## Lipid scramblase CLPTM1L (Clptm1l), Mus musculus

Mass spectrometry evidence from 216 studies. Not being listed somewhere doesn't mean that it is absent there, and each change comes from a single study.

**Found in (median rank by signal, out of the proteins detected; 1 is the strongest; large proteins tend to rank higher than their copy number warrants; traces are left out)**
* γδT17 cells	#600 of 6100 (1 study)
* pancreas	#910 of 4800 (4 studies, 620 to 1100)
* Paneth cells (Mus musculus with Salmonella enterica)	#1000 of 4600 (1 study)
* Paneth cells	#1000 of 4600 (1 study)
* quadriceps muscle	#1200 of 4700 (2 studies, 790 to 1700)
* round spermatids	#1700 of 6100 (2 studies, 1000 to 2300)
* pancreatic islets	#1800 of 5900 (5 studies, 1200 to 2300)
* pericytes	#1700 of 5000 (1 study)
* primary neurons	#2400 of 9200 (1 study)
* blood myeloid cells	#1900 of 6000 (1 study)
* calvarial osteoblasts	#1800 of 4800 (1 study)
* testis	#2100 of 6200 (6 studies, 1200 to 4600)
* pancreatic epithelial cells	#2100 of 5400 (1 study)
* small intestine epithelium	#2000 of 4900 (1 study)
* lymph node fibroblastic reticular cells	#1600 of 2800 (1 study)
* hepatoma cells	#2800 of 8600 (1 study)
* spermatocytes	#2600 of 7000 (1 study)
* MIN6 cells	#2800 of 8300 (1 study)
* fibroblasts	#2800 of 7900 (1 study)
* gastric epithelial cells	#2000 of 4400 (1 study)
* cardiomyocytes	#2300 of 5500 (1 study)
* spinal cord macrophages	#2900 of 8400 (1 study)
* forebrain excitatory neurons	#2200 of 4700 (1 study)
* liver sinusoidal endothelial cells	#2600 of 6500 (1 study)
* CD4+ T cells	#2800 of 7400 (3 studies, 2500 to 4300)
* jejunum	#2900 of 7600 (2 studies, 2600 to 3100)
* thoracic aorta	#2900 of 7900 (1 study)
* intestinal epithelial cells	#2800 of 7300 (1 study)
* splenic red pulp macrophages	#2700 of 6400 (1 study)
* hepatocytes	#2700 of 6600 (3 studies, 2300 to 3600)
* cortical cultures (Mus musculus with Human alphaherpesvirus 1)	#2300 of 4100 (1 study)
* sperm	#2400 of 4600 (2 studies, 1800 to 2900)
* liver-recruited macrophages	#2400 of 4600 (1 study)
* bone marrow-derived dendritic cells	#2000 of 3200 (1 study)
* Th2 cells	#3100 of 7100 (1 study)
* full-grown oocytes	#2400 of 4200 (1 study)
* Hepa 1-6 cells	#2900 of 6100 (2 studies, 1000 to 4800)
* IMG microglial cells	#3300 of 7700 (2 studies, 3100 to 3500)
* colon epithelial cells	#3100 of 6800 (3 studies, 2100 to 3900)
* epididymal white adipose tissue	#3000 of 6200 (3 studies, 2600 to 3800)
* cortex	#3200 of 6700 (1 study)
* tenocytes	#3100 of 6200 (1 study)
* gonadal white adipocytes	#3400 of 7600 (1 study)
* BV-2 cells	#3500 of 8100 (1 study)
* small intestine	#3000 of 6000 (2 studies, 2500 to 3600)
* activated B cells	#3500 of 7800 (2 studies, 2800 to 4200)
* osteoclasts	#2300 of 3400 (1 study)
* Neuro-2a cells	#3400 of 7200 (2 studies, 3200 to 3600)
* CD8+ T cells	#3400 of 7000 (8 studies, middle half 3000 to 4000)
* lineage-negative bone marrow cells	#2600 of 4000 (1 study)
* bone marrow neutrophils	#2600 of 4200 (1 study)
* hippocampal neurons	#3500 of 7300 (2 studies, 2600 to 4400)
* natural killer cells	#2800 of 4600 (2 studies, 2700 to 2800)
* paw skin	#3400 of 6900 (2 studies, 3300 to 3600)
* cortical cultures	#2700 of 4200 (1 study)
* Hoxb8-derived neutrophils	#2600 of 3900 (1 study)
* embryonic fibroblasts	#3400 of 6800 (14 studies, middle half 2400 to 4400)
* podocytes	#3600 of 7400 (1 study)
* B16-F10 cells	#3600 of 7400 (1 study)
* naive CD8+ T cells	#2900 of 4700 (2 studies, 2800 to 3100)
* glomeruli	#4200 of 9700 (1 study)
* brain endothelial cells	#3500 of 6400 (2 studies, 3300 to 3600)
* colon epithelium (Mus musculus with Citrobacter rodentium)	#3400 of 6300 (1 study)
* cultured microglia	#3600 of 7000 (1 study)
* thymus	#3900 of 7900 (2 studies, 3700 to 4100)
* bone marrow-derived macrophages	#3500 of 6300 (5 studies, 3100 to 3900)
* colon	#4200 of 8800 (3 studies, 3800 to 4800)
* MutuDC cells	#3600 of 6400 (1 study)
* spleen B cells	#3500 of 5900 (2 studies, 3400 to 3600)
* microglia	#3700 of 6700 (6 studies, 2900 to 6200)
* ovary	#4100 of 7900 (1 study)
* embryonic stem cells	#3800 of 6800 (3 studies, 2000 to 5600)
* marginal zone B cells	#3200 of 4900 (1 study)
* splenic marginal zone B cells	#3200 of 4900 (1 study)
* liver	#3600 of 6000 (34 studies, middle half 3000 to 4100)
* hypothalamus	#3700 of 6300 (3 studies, 3400 to 4000)
* spermatogonia	#4000 of 7300 (1 study)
* retina	#3800 of 6700 (4 studies, 2500 to 4400)
* T cells	#3800 of 6800 (2 studies, 3200 to 4500)
* mini-oocytes	#3700 of 6000 (1 study)
* peritoneal macrophages	#3900 of 6800 (1 study)
* intestine	#4200 of 8000 (1 study)
* subcutaneous adipose tissue	#4400 of 8700 (1 study)
* sciatic nerve	#4000 of 7100 (2 studies, 3700 to 4300)
* peritoneal mast cells	#3300 of 4700 (1 study)
* brown adipose tissue	#3700 of 6100 (3 studies, 3200 to 4800)
* brain	#4000 of 6900 (9 studies, middle half 3800 to 4800)
* MEF cells	#3500 of 5100 (1 study)
* AML cells	#3600 of 5600 (1 study)
* MII oocytes	#3500 of 5200 (2 studies, 3500 to 3600)
* dorsal root ganglion	#4300 of 7900 (3 studies, 3200 to 4800)
* spleen	#4400 of 8100 (7 studies, 2600 to 5400)
* hippocampus	#4200 of 7200 (2 studies, 3100 to 5200)
* stomach	#4400 of 8000 (2 studies, 4000 to 4900)
* lung	#4400 of 7900 (7 studies, 3600 to 5400)
* adipose tissue	#4000 of 6500 (1 study)
* B cells	#3900 of 6000 (1 study)
* MH22a cells	#4000 of 6300 (1 study)
* visceral adipose tissue	#4700 of 8700 (1 study)
* Th17 cells	#4000 of 6000 (1 study)
* cortical neurons	#4200 of 6500 (2 studies)
* NIH-3T3 cells	#4300 of 6800 (1 study)
* glomerulus	#4500 of 7200 (2 studies, 3400 to 5500)
* C2C12 cells	#4400 of 7200 (1 study)
* kidney glomerulus	#4900 of 8800 (1 study)
* small cell lung cancer cells	#4000 of 5700 (1 study)
* N9 microglia	#4200 of 6300 (1 study)
* cardiac outflow tract	#4200 of 6200 (1 study)
* cerebellum	#4300 of 6500 (2 studies, 3800 to 4800)
* hematopoietic progenitor cells	#4400 of 6600 (1 study)
* bone marrow inflammatory monocytes	#4400 of 6700 (1 study)
* cortical astrocytes	#4500 of 6500 (1 study)
* cytotoxic T cells	#4500 of 6600 (1 study)
* thalamus	#5200 of 8800 (1 study)
* kidney	#4900 of 7400 (5 studies, 3700 to 6900)
* spinal cord stem cell cultures	#5000 of 7700 (1 study)
* striatum	#5700 of 8800 (1 study)
* cerebral cortex	#5800 of 8600 (1 study)

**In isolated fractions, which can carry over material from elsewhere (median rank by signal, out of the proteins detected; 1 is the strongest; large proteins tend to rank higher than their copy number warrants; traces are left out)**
* cerebral cortex, synaptosomes	#1700 of 8100 (1 study)
* hippocampus, synaptosomes	#1900 of 8100 (1 study)
* bone marrow, membranes	#2000 of 8900 (1 study)
* cerebral cortex, cytosol	#2300 of 8200 (1 study)

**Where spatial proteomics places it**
* endoplasmic reticulum	cortical neurons, primary neurons
* endoplasmic reticulum and golgi apparatus	E14TG2a cells

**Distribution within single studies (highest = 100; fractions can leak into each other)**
* BV-2 cells 100, cultured microglia 76, microglia 33
* paw skin 100, dorsal root ganglion 69, dorsal spinal cord 44, sciatic nerve 39
* fractions of 4T1 cells: motile vesicles 100, blebbisomes 69, 2800 g pellet 37, large extracellular vesicles 9, down to small extracellular vesicles 2

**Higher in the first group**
* Compound 27 Elovl1 inhibitor (7 days) vs vehicle [membrane fraction of bone marrow cells from INR leukemic mice co-cultured with bone marrow endothelial cells]: 1.5× (n=3)
* CD3/CD28 activation for 24 h vs non-stimulated, empty vector [primary CD4+ T cells from mice transduced with an empty vector]: 2.2× (n=4)
* CD3/CD28 activation for 48 h vs non-stimulated, empty vector [primary CD4+ T cells from mice transduced with an empty vector]: 2.3× (n=4)
* treated vs untreated [distal colon of mice]: 1.5× (n=8)
* CYLD-deficient vs wild-type, day 3 of reprogramming [mouse embryonic fibroblasts and early iPSC colonies during reprogramming with Yamanaka factors]: 1.6× (n=3)
* Ctu1 knockout vs control, both with 50 nM rapamycin [mouse EPP2 pancreatic cancer cells with doxycycline-induced Cas9]: 1.6× (n=5)
* Elp3 knockout vs control, both with 50 nM rapamycin [mouse EPP2 pancreatic cancer cells with doxycycline-induced Cas9]: 1.5× (n=5)
* hepatocyte Tsc1 knockout with RagA GTP vs wild type [livers of adult female mice after 24 h fasting]: 1.3× (n=4)
* hepatocyte-specific Atg7 knockout vs control [cytoplasmic fraction of livers from 3-month-old C57BL/6 mice]: 2.1×
* hepatocyte Atg7 knockout with p62 S351A vs control [cytoplasmic fraction of livers from 3-month-old C57BL/6 mice]: 2×
* hepatocyte Atg7 knockout with p62 T352A vs control [cytoplasmic fraction of livers from 3-month-old C57BL/6 mice]: 1.7×
* zygotene vs leptotene spermatocytes [sorted male germ cells from mouse testis]: 1.8× (n=3)
* early diplotene vs late pachytene spermatocytes [sorted male germ cells from mouse testis]: 2.3× (n=3)
* hypoxia vs normoxia, wild type [murine T cells]: 1.6× (n=4)

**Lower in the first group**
* anti-IgM + anti-CD40 (40 h) vs naive [B cells purified from lymph nodes of adult C57BL/6 mice]: 1.5× (n=3)
* anti-IgM + anti-CD40 + IL-4 (40 h) vs naive [B cells purified from lymph nodes of adult C57BL/6 mice]: 1.6× (n=3)
* anti-IgM + IL-4 (40 h) vs naive [B cells purified from lymph nodes of adult C57BL/6 mice]: 1.6× (n=3)
* 4 weeks vs 1 week of age [brain of C57BL/6J mice]: 1.6× (n=9)
* day 3 vs day 0 of reprogramming, wild-type [mouse embryonic fibroblasts and early iPSC colonies during reprogramming with Yamanaka factors]: 1.8× (n=3)
* 4F mini-oocytes (day 21) vs in vivo fully grown oocytes [oocyte-like cells (mini-oocytes) induced in culture from mouse embryonic stem cells vs fully grown oocytes collected from ovaries of mice]: 2.1× (n=3)
* voluntary wheel running vs sedentary, female mice at ZT16 [quadriceps muscle of young mice]: 1.7× (n=3)

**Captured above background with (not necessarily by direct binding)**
* TH-Cre;Rosa26-TurboID biotinylated-protein pull-down vs wild-type without TurboID [streptavidin pull-downs from brainstem of adult mice]: quantified only in TurboID mice (n=3)

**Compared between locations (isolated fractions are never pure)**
* MoVes vs small EVs [extracellular vesicles from mouse 4T1 breast cancer cells]: 66× higher (n=3)
* MoVes vs large EVs [extracellular vesicles from mouse 4T1 breast cancer cells]: 9.2× higher (n=3)
* brain capillary fraction vs whole brain lysate [Mus musculus]: 1.7× higher (n=4)
* dorsal spinal cord vs dorsal root ganglia [Mus musculus]: 1.5× lower (n=6)